map2k2b Dual specificity mitogen-activated protein kinase kinase 2, Danio rerio

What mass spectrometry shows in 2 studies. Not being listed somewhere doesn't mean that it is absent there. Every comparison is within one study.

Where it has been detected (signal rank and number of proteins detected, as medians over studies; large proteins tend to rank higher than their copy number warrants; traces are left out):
• PAC2 cells — no. 1200 of 6400 (1 study)
• atrium — no. 2300 of 5300 (1 study)
• ventricle — no. 2300 of 5000 (1 study)

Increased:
• day 28 (late stationary phase) vs day 4 (early exponential phase), in zebrafish PAC2 embryonic cell line cultured cells: 1.6-fold (n=3)